Metabolites in spent culture supernatant of the mouse gut commensal Blautia coccoides

Blautia coccoides is an anaerobic Gram-positive member of the Lachnospiraceae that is common in the mammalian gut. A mouse intestinal isolate was grown anaerobically in brain heart infusion broth enriched with cysteine, sulfide, hemin, menadione and mucin until growth plateaued. The cell-free supernatant was extracted with methanol and measured by hydrophilic-interaction LC-MS in negative mode against a standards library.

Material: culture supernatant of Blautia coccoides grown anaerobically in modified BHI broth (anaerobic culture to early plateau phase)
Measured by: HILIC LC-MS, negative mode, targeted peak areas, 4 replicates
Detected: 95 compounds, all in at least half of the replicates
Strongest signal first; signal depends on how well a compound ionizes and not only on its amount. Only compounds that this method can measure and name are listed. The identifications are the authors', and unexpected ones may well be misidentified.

Pyroglutamic acid; Succinic acid; Glutamic acid; Arginine; Urocanic acid; Adenine; Xanthine; Threonine; Lysine; Serine; Uracil; Leucine; Methionine; Phenylalanine; Tyrosine; Uridine; Tryptophan; Valine; Glycerol 3-phosphate; Fumaric acid; Aspartic acid; Ornithine; Carnosine; Taurine.
Glutamine; Nicotinic acid; N-Acetylglutamic acid; 3-Hydroxybutyric acid; N-Acetylalanine; N-Acetylaspartic acid; Asparagine; N-Acetylcysteine; Creatinine; Alanine; Hippuric acid; Ribose; cGMP; Creatine; Xanthosine; N-Acetylmethionine; cAMP; Uric acid; Pantothenic acid; Dihydroorotic acid; 2',3'-Cyclic CMP; CMP; UMP; Citrulline.
Azelaic acid; 4-Hydroxybenzaldehyde; N-Acetylasparagine; AMP; Allantoin; Pyrrole-2-carboxylic acid; Proline; Riboflavin; 4-Hydroxybenzoic acid; Orotic acid; 3-Hydroxybenzoic acid; 6-Hydroxynicotinic acid; Shikimic acid; Glutathione; Biotin; Galactose 1-phosphate; Cytidine; Cysteic acid; Indoxyl sulfate; Adenosine; trans-4-Hydroxyproline; Thymidine; 5-Hydroxylysine; 12-Hydroxylauric acid.
Phosphoethanolamine; Pterin; Glucosamine 6-phosphate; 4-Guanidinobutanoic acid; Maleamic acid; NAD+; 10-Hydroxydecanoic acid; dTMP; Deoxyuridine; Cysteine; Phosphoserine; IMP; Hypotaurine; Aminoisobutyric acid; Dihydroxyacetone phosphate; dCMP; Guanidoacetic acid; Glycocholic acid; Glucosaminic acid; Deoxycytidine; Indolepyruvic acid; UDP-N-acetylglucosamine; S-Carboxymethyl-cysteine.

Succinic acid is about as high as pyroglutamic acid, and urocanic acid, a product of histidine breakdown, ranks among the top few. Much of the rest reflects amino acids carried over from the broth.